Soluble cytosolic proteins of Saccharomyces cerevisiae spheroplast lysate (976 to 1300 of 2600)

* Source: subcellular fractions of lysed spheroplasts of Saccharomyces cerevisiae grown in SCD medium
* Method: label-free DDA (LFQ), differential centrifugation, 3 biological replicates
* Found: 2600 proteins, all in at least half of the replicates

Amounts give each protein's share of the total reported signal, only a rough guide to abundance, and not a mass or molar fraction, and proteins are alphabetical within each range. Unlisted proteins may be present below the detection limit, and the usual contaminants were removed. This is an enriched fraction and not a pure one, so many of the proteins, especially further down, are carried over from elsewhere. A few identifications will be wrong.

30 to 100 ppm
* ACL4, Assembly chaperone of RPL4
* AFG2, ATPase family gene 2 protein
* AIM21, Altered inheritance of mitochondria protein 21
* AKL1, Serine/threonine-protein kinase AKL1
* ALB1, Ribosome biogenesis protein ALB1
* ARO9, Aromatic amino acid aminotransferase 2
* ATG17, Autophagy-related protein 17
* ATP7, ATP synthase subunit d, mitochondrial
* ATX1, Copper chaperone ATX1
* AVL9, Late secretory pathway protein AVL9
* BAT2, Branched-chain-amino-acid aminotransferase, cytosolic
* BCH1, Protein BCH1
* BEM4, GTPase-GDP dissociation stimulator BEM4
* BET2, Geranylgeranyl transferase type-2 subunit beta
* BFR2, Protein BFR2
* BGL2, Glucan 1,3-beta-glucosidase
* BNA5, Kynureninase
* BNA7, Kynurenine formamidase
* BRE1, E3 ubiquitin-protein ligase BRE1
* BRO1, Vacuolar-sorting protein BRO1
* BUD20, Bud site selection protein 20
* CAB4, Phosphopantetheine adenylyltransferase
* CAR2, Ornithine aminotransferase
* CBC2, Nuclear cap-binding protein subunit 2
* CBF1, Centromere-binding protein 1
* CDC10, Cell division control protein 10
* CDC11, Cell division control protein 11
* CDC123, Translation initiation factor eIF2 assembly protein
* CDC28, Cyclin-dependent kinase 1
* CDC34, Ubiquitin-conjugating enzyme E2-34 kDa
* CDC39, General negative regulator of transcription subunit 1
* CDC53, Cell division control protein 53
* CDC55, Protein phosphatase PP2A regulatory subunit B
* CDC73, Cell division control protein 73
* CEG1, mRNA-capping enzyme subunit alpha
* CEX1, Cytoplasmic export protein 1
* CGI121, EKC/KEOPS complex subunit CGI121
* CHS5, Chitin biosynthesis protein CHS5
* CIK1, Spindle pole body-associated protein CIK1
* CKA1, Casein kinase II subunit alpha
* CKB1, Casein kinase II subunit beta
* CKS1, Cyclin-dependent kinases regulatory subunit
* CMK2, Calcium/calmodulin-dependent protein kinase II
* CMP2, Serine/threonine-protein phosphatase 2B catalytic subunit A2
* COG4, Conserved oligomeric Golgi complex subunit 4
* CSL4, Exosome complex component CSL4
* CSR1, Phosphatidylinositol transfer protein CSR1
* CTF4, DNA polymerase alpha-binding protein
* CUE5, Ubiquitin-binding protein CUE5
* CYC1, Cytochrome c isoform 1
* DAP1, Damage response protein 1
* DBP10, ATP-dependent RNA helicase DBP10
* DBP9, ATP-dependent RNA helicase DBP9
* DBR1, Lariat debranching enzyme
* DDP1, Diphosphoinositol polyphosphate phosphohydrolase DDP1
* DHH1, ATP-dependent RNA helicase DHH1
* DID2, Vacuolar protein-sorting-associated protein 46
* DOA1, Protein DOA1
* DOM34, Protein DOM34
* DPH1, 2-(3-amino-3-carboxypropyl)histidine synthase subunit 1
* DPH6, Diphthine--ammonia ligase
* DRS1, ATP-dependent RNA helicase DRS1
* DTD1, D-aminoacyl-tRNA deacylase
* DUS1, tRNA-dihydrouridine(16/17) synthase [NAD(P)(+)]
* DUS4, tRNA-dihydrouridine(20a/20b) synthase [NAD(P)+]
* ECM1, Shuttling pre-60S factor ECM1
* ECM29, Proteasome component ECM29
* EFM1, Protein-lysine N-methyltransferase EFM1
* EGH1, Ergosteryl-beta-glucosidase
* ELF1, Transcription elongation factor 1
* END3, Actin cytoskeleton-regulatory complex protein END3
* ENP2, Ribosome biogenesis protein ENP2
* ENT1, Epsin-1
* ENT3, Epsin-3
* ERG29, Ergosterol biosynthesis protein 29
* FSH2, Family of serine hydrolases 2
* FSH3, Family of serine hydrolases 3
* FUN30, ATP-dependent helicase FUN30
* GAL83, SNF1 protein kinase subunit beta-3
* GCN2, eIF-2-alpha kinase GCN2
* GCN3, Translation initiation factor eIF2B subunit alpha
* GEA2, ARF guanine-nucleotide exchange factor 2
* GET4, Golgi to ER traffic protein 4
* GIN4, Serine/threonine-protein kinase GIN4
* GLO1, Glyoxalase I
* GON7, EKC/KEOPS complex subunit GON7
* GPM3, Phosphoglycerate mutase 3
* GRE2, NADPH-dependent methylglyoxal reductase GRE2
* GRH1, GRASP65 homolog protein 1
* GSH1, Glutamate--cysteine ligase
* HAT1, Histone acetyltransferase type B catalytic subunit
* HCA4, ATP-dependent RNA helicase HCA4
* HDA1, Histone deacetylase HDA1
* HIF1, HAT1-interacting factor 1
* HRK1, Serine/threonine-protein kinase HRK1
* HSM3, DNA mismatch repair protein HSM3
* HSP12, 12 kDa heat shock protein
* HSP31, Glutathione-independent glyoxalase HSP31
* HTZ1, Histone H2A.Z
* HUB1, Ubiquitin-like modifier HUB1
* IAH1, Isoamyl acetate-hydrolyzing esterase
* IML1, Vacuolar membrane-associated protein IML1
* IMP3, U3 small nucleolar ribonucleoprotein protein IMP3
* INM1, Inositol monophosphatase 1
* IPI3, Pre-rRNA-processing protein IPI3
* IRC25, Proteasome chaperone 3
* ISN1, IMP-specific 5'-nucleotidase 1
* KAP120, Importin beta-like protein KAP120
* KAP122, Importin beta-like protein KAP122
* KCS1, Inositol hexakisphosphate kinase 1
* KKQ8, Probable serine/threonine-protein kinase KKQ8
* KTI12, Protein KTI12
* LAG2, Cullin-associated NEDD8-dissociated protein 1 homolog
* LCP5, U3 small nucleolar ribonucleoprotein protein LCP5
* LEC1, PX domain-containing protein LEC1
* LEO1, RNA polymerase-associated protein LEO1
* LOC1, 60S ribosomal subunit assembly/export protein LOC1
* LOS1, Exportin-T
* LSB3, LAS seventeen-binding protein 3
* LSM12, Protein LSM12
* LSM2, LSM complex subunit LSM2
* LSM5, LSM complex subunit LSM5
* LSM6, LSM complex subunit LSM6
* LSM7, LSM complex subunit LSM7
* LTV1, Protein LTV1
* LYS1, Saccharopine dehydrogenase [NAD(+), L-lysine-forming]
* MAK5, ATP-dependent RNA helicase MAK5
* MCM2, DNA replication licensing factor MCM2
* MCR1, NADH-cytochrome b5 reductase 2
* MDG1, Signal transduction protein MDG1
* MDM20, N-terminal acetyltransferase B complex subunit MDM20
* MET12, Methylenetetrahydrofolate reductase 1
* MEX67, mRNA export factor MEX67
* MKT1, Post-transcriptional regulator MKT1
* MLC2, Myosin light chain 2
* MLP1, Protein MLP1
* MOG1, Nuclear import protein MOG1
* MRS6, Rab proteins geranylgeranyltransferase component A
* MSN5, Protein MSN5
* MTR10, mRNA transport regulator MTR10
* MYO5, Myosin-5
* NAB2, Nuclear polyadenylated RNA-binding protein NAB2
* NAT5, N-alpha-acetyltransferase NAT5
* NCB2, Negative cofactor 2 complex subunit beta
* NKP1, Inner kinetochore subunit NKP1
* NNT1, Protein N-terminal and lysine N-methyltransferase EFM7
* NOC2, Nucleolar complex protein 2
* NOC3, Nucleolar complex-associated protein 3
* NOP14, Nucleolar complex protein 14
* NOP16, Nucleolar protein 16
* NOP6, Nucleolar protein 6
* NOP9, Nucleolar protein 9
* NOT3, General negative regulator of transcription subunit 3
* NOT5, General negative regulator of transcription subunit 5
* NPY1, NAD-capped RNA hydrolase NPY1
* NRD1, Protein NRD1
* NSA1, Ribosome biogenesis protein NSA1
* NSG2, Protein NSG2
* OCA1, Putative tyrosine-protein phosphatase OCA1
* OSH7, Oxysterol-binding protein homolog 7
* PAF1, RNA polymerase II-associated protein 1
* PAH1, Phosphatidic acid phosphohydrolase 1
* PAN1, Actin cytoskeleton-regulatory complex protein PAN1
* PAP1, Poly(A) polymerase
* PBP1, PAB1-binding protein 1
* PBY1, Probable tubulin--tyrosine ligase PBY1
* PDR15, ATP-dependent permease PDR15
* PIN4, RNA-binding protein PIN4
* PIR1, Cell wall mannoprotein PIR1
* PMU1, Probable phosphoglycerate mutase PMU1
* POL5, rDNA transcriptional regulator POL5
* PPH21, Serine/threonine-protein phosphatase PP2A-1 catalytic subunit
* PPZ1, Serine/threonine-protein phosphatase PP-Z1
* PRS2, Ribose-phosphate pyrophosphokinase 2
* PSK2, Serine/threonine-protein kinase PSK2
* PST2, Protoplast secreted protein 2
* PSY2, Serine/threonine-protein phosphatase 4 regulatory subunit 3
* RAD30, DNA polymerase eta
* RAP1, DNA-binding protein RAP1
* RAS2, Ras-like protein 2
* RBA50, RNA polymerase II-associated protein RBA50
* RBK1, Ribokinase
* RCK2, Serine/threonine-protein kinase RCK2
* RCL1, rRNA processing protein RCL1
* RCN2, Regulator of calcineurin 2
* REG1, Resistance to glucose repression protein 1
* REH1, Cytoplasmic 60S subunit biogenesis factor REH1
* REI1, Cytoplasmic 60S subunit biogenesis factor REI1
* RET1, DNA-directed RNA polymerase III subunit RPC2
* REX2, Oligoribonuclease, mitochondrial
* RFC2, Replication factor C subunit 2
* RFC4, Replication factor C subunit 4
* RFC5, Replication factor C subunit 5
* RIA1, Ribosome assembly protein 1
* RIB1, GTP cyclohydrolase-2
* RIB2, Bifunctional protein RIB2
* RIM11, Serine/threonine-protein kinase RIM11/MSD1
* RIT1, tRNA A64-2'-O-ribosylphosphate transferase
* RIX7, Ribosome biogenesis ATPase RIX7
* RKM1, Ribosomal lysine N-methyltransferase 1
* RKM4, Ribosomal lysine N-methyltransferase 4
* RKR1, E3 ubiquitin-protein ligase listerin
* RLF2, Chromatin assembly factor 1 subunit A
* RNQ1, [PIN+] prion protein RNQ1
* RPB7, DNA-directed RNA polymerase II subunit RPB7
* RPB9, DNA-directed RNA polymerase II subunit RPB9
* RPC11, DNA-directed RNA polymerase III subunit RPC10
* RPC31, DNA-directed RNA polymerase III subunit RPC7
* RPC53, DNA-directed RNA polymerase III subunit RPC4
* RPC82, DNA-directed RNA polymerase III subunit RPC3
* RPF1, Ribosome production factor 1
* RPO31, DNA-directed RNA polymerase III subunit RPC1
* RQC2, Ribosome quality control complex subunit 2
* RRP15, Ribosomal RNA-processing protein 15
* RRP3, ATP-dependent rRNA helicase RRP3
* RRP4, Exosome complex component RRP4
* RRP40, Exosome complex component RRP40
* RRP42, Exosome complex component RRP42
* RRP45, Exosome complex component RRP45
* RRP9, Ribosomal RNA-processing protein 9
* RRT2, Diphthine methyltransferase
* RSA4, Ribosome assembly protein 4
* RTT10, tRNA (34-2'-O)-methyltransferase regulator RTT10
* RUB1, NEDD8-like protein RUB1
* RUP1, UBA domain-containing protein RUP1
* SAP155, SIT4-associating protein SAP155
* SAP190, SIT4-associating protein SAP190
* SAS10, Something about silencing protein 10
* SCD6, Protein SCD6
* SDS22, Protein phosphatase 1 regulatory subunit SDS22
* SDT1, Suppressor of disruption of TFIIS
* SEC18, Vesicular-fusion protein SEC18
* SEC24, Protein transport protein SEC24
* SEC4, Ras-related protein SEC4
* SEC8, Exocyst complex component SEC8
* SEH1, Nucleoporin SEH1
* SEM1, 26S proteasome complex subunit SEM1
* SFB3, SED5-binding protein 3
* SHQ1, Protein SHQ1
* SKI7, Superkiller protein 7
* SKI8, Antiviral protein SKI8
* SLF1, Protein SLF1
* SLX9, Ribosome biogenesis protein SLX9
* SMI1, Cell wall assembly regulator SMI1
* SNF7, Vacuolar-sorting protein SNF7
* SOF1, Protein SOF1
* SOL2, 6-phosphogluconolactonase-like protein 2
* SPB1, 27S pre-rRNA (guanosine(2922)-2'-O)-methyltransferase
* SPE1, Ornithine decarboxylase
* SPE4, Spermine synthase SPE4
* SPO14, Phospholipase D1
* SRM1, Guanine nucleotide exchange factor SRM1
* SRP40, Suppressor protein SRP40
* SRY1, L-threo-3-hydroxyaspartate ammonia-lyase
* SSE2, Heat shock protein homolog SSE2
* STE20, Serine/threonine-protein kinase STE20
* STE23, A-factor-processing enzyme
* STO1, Nuclear cap-binding protein complex subunit 1
* SUB1, RNA polymerase II transcriptional coactivator SUB1
* SVL3, Styryl dye vacuolar localization protein 3
* SWA2, Auxilin-like clathrin uncoating factor SWA2
* SYP1, Suppressor of yeast profilin deletion
* TAF14, Transcription initiation factor TFIID subunit 14
* TAH1, TPR repeat-containing protein associated with Hsp90
* TAH18, NADPH-dependent diflavin oxidoreductase 1
* TCB2, Tricalbin-2
* TFG1, Transcription initiation factor IIF subunit alpha
* THO1, Protein THO1
* TIM10, Mitochondrial import inner membrane translocase subunit TIM10
* TMA16, Translation machinery-associated protein 16
* TMA64, Translation machinery-associated protein 64
* TOA2, Transcription initiation factor IIA subunit 2
* TOR1, Serine/threonine-protein kinase TOR1
* TPS2, Trehalose-phosphatase
* TRM44, tRNA (uracil-O(2)-)-methyltransferase
* TRM5, tRNA (guanine(37)-N(1))-methyltransferase
* TSR2, Pre-rRNA-processing protein TSR2
* TSR3, 18S rRNA aminocarboxypropyltransferase
* UBA2, Ubiquitin-activating enzyme E1-like
* UBA4, Adenylyltransferase and sulfurtransferase UBA4
* UBR1, E3 ubiquitin-protein ligase UBR1
* UBX4, UBX domain-containing protein 4
* UFD4, Ubiquitin fusion degradation protein 4
* UPC2, Sterol uptake control protein 2
* URA8, CTP synthase 2
* URE2, Transcriptional regulator URE2
* URH1, Uridine nucleosidase
* URK1, Uridine kinase
* UTP10, U3 small nucleolar RNA-associated protein 10
* UTP13, U3 small nucleolar RNA-associated protein 13
* UTP14, U3 small nucleolar RNA-associated protein 14
* UTP22, U3 small nucleolar RNA-associated protein 22
* UTP25, U3 small nucleolar RNA-associated protein 25
* VIP1, Inositol hexakisphosphate and diphosphoinositol-pentakisphosphate kinase
* VMA6, V-type proton ATPase subunit d
* VPS4, Vacuolar protein sorting-associated protein 4
* VTA1, Vacuolar protein sorting-associated protein VTA1
* XRN1, 5'-3' exoribonuclease 1
* YBP2, YAP1-binding protein 2
* YBR053C, Uncharacterized protein YBR053C
* YBR242W, 5'-deoxynucleotidase YBR242W
* YCR016W, Uncharacterized protein YCR016W
* YCR090C, UPF0587 protein YCR090C
* YER134C, Putative magnesium-dependent phosphatase YER134C
* YFR016C, Uncharacterized protein YFR016C
* YGL159W, Uncharacterized protein YGL159W
* YGR017W, Uncharacterized protein YGR017W
* YGR111W, Uncharacterized protein YGR111W
* YGR117C, Uncharacterized protein YGR117C
* YHR122W, MIP18 family protein YHR122W
* YIL002W-A, Uncharacterized protein YIL002W-A
* YIR035C, Uncharacterized oxidoreductase YIR035C
* YJL068C, S-formylglutathione hydrolase
* YKU80, ATP-dependent DNA helicase II subunit 2
* YLR118C, Acyl-protein thioesterase 1
* YLR287C, Uncharacterized protein YLR287C
* YML082W, Putative cystathionine gamma-synthase YML082W
* YML096W, Asparagine synthetase domain-containing protein YML096W
* YNL035C, Uncharacterized WD repeat-containing protein YNL035C
* YNL040W, Putative alanyl-tRNA editing protein alaX
* YNL193W, Uncharacterized protein YNL193W
* YNL208W, Uncharacterized protein YNL208W
* YOR283W, Broad-specificity phosphatase YOR283W
* YPT52, GTP-binding protein YPT52
* YRA2, RNA annealing protein YRA2